## Tubulin-like protein alpha-4B (TUBA4B) in Homo sapiens

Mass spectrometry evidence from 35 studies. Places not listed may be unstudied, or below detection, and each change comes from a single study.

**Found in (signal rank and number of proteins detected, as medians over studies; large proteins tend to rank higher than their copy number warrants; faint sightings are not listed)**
cortical plate | no. 7 of 2600 (1 study)
urinary bladder | no. 26 of 4600 (1 study)
ventricular zone | no. 32 of 2600 (1 study)
head and neck squamous cell carcinoma tumor | no. 120 of 9200 (1 study)
MUTZ-3 cells | no. 91 of 4200 (1 study)
iPSC-derived endothelial cells | no. 170 of 6700 (1 study)
left ventricle | no. 220 of 6700 (2 studies, 160 to 280)
neuroepithelial stem cells | no. 180 of 3200 (1 study)
ReN-derived astrocytes | no. 160 of 2300 (1 study)
T-REx-293 cells | no. 420 of 8900 (1 study)
semen | no. 190 of 1800 (1 study)
brain microvascular endothelial cells | no. 430 of 4100 (3 studies, 410 to 450)
motor cortex | no. 380 of 3000 (1 study)
astrocytes | no. 410 of 3200 (2 studies, 180 to 640)
MO3.13 cells | no. 450 of 1400 (2 studies, 320 to 580)
differentiated neurons | no. 920 of 3200 (1 study)
Huh7 cells (Homo sapiens with SARS coronavirus) | no. 1700 of 6500 (1 study)
drain fluid | no. 840 of 1500 (1 study)
SEM cells | no. 2600 of 8100 (1 study)
Huh7 cells | no. 3400 of 8100 (2 studies, 1700 to 5100)
LM2 cells | no. 3500 of 7400 (1 study)
mesenchymal stem cells | no. 3900 of 6300 (1 study)

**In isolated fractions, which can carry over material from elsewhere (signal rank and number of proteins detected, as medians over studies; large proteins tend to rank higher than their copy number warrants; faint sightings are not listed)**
H69AR cells, membranes | no. 170 of 830 (1 study)
HIPEC cells, extracellular vesicles | no. 310 of 2200 (1 study)
HIPEC cells, extracellular vesicles (Homo sapiens with Human betaherpesvirus 5) | no. 320 of 2300 (1 study)
brain microvascular endothelial cells, extracellular vesicles | no. 720 of 2900 (1 study)
glioblastoma cells, mitochondria-associated membranes | no. 1500 of 7500 (1 study)

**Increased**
human HL-60 clone 15 cells; sodium butyrate plus IL-5 (5 days) vs undifferentiated: 1.5× (n=4)
human hiPSC-derived Ngn2-induced neurons vs human hiPSCs; Ngn2-induced neurons (18 days) vs hiPSCs: 3.6× (n=2)

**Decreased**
human bone marrow-derived mesenchymal stromal cells expanded in culture; adipogenic differentiation (14 days) vs undifferentiated: 2.3× (n=5)
human IMR90 lung fibroblasts; replicative senescence vs proliferative cells: quantified only in Proliferative (n=4)

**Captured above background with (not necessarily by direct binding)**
anti-FLAG pull-downs from human HEK293T cells co-expressing the ISG15 conjugation enzymes E1, E2 and E3; FLAG-GAPDH pull-down vs FLAG-GFP alone, both with wild-type HA-ISG15: 3.2× (n=3)
anti-FLAG pull-downs from human HEK293T cells co-expressing the ISG15 conjugation enzymes E1, E2 and E3; FLAG-GAPDH pull-down vs FLAG-GFP alone, both with conjugation-defective ISG15-AA: 4.1× (n=3)
immunoprecipitates from human U2OS cells; MCL1 pull-down vs control IgG, in control siRNA cells: 2× (n=3)

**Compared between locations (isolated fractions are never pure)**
Homo sapiens CD4+ T cells; nucleus vs cytosol, resting cells: 3.8× lower (n=3)
Homo sapiens CD4+ T cells; membrane/organelle fraction vs cytosol, resting cells: 4.2× lower (n=3)
Homo sapiens iPSC-derived cortical neurons; neurites vs somata, wild-type ZNF804A: 1.8× higher (n=5)